Chlorocebus sabaeus Trans-golgi network protein 2 (TGOLN2)

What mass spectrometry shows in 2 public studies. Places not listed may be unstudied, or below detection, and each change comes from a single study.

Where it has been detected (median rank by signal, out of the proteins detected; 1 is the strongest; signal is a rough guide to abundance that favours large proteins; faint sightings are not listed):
Vero E6 cells | no. 2200 of 6100 (1 study)
Vero E6 cells (Chlorocebus sabaeus with Severe acute respiratory syndrome coronavirus 2) | no. 3500 of 6100 (1 study)
COS-7 cells | no. 5000 of 7900 (1 study)

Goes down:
Vero E6 African green monkey kidney cells | SARS-CoV-2 infection (24 h) vs mock | 1.7× (n=3)